Title: PF3D7_1426900 Cytochrome b-c1 complex subunit 6 in Plasmodium falciparum

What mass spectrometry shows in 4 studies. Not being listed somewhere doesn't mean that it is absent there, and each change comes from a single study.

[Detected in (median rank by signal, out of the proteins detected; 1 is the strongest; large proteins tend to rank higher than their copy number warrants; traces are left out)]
- cultured cells (Plasmodium falciparum with Homo sapiens) — no. 580 of 2500 (1 study)
- gametocytes — no. 2000 of 4700 (1 study)
- cultured cells — no. 1900 of 4100 (1 study)
- asexual blood stage (Plasmodium falciparum with Homo sapiens) — no. 2600 of 5900 (1 study)

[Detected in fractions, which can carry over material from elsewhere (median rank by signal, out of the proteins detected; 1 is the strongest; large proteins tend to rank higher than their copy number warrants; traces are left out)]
- gametocytes, 35-45% sucrose fraction — no. 370 of 1700 (1 study)
- gametocytes, 45-60% sucrose fraction — no. 390 of 1700 (1 study)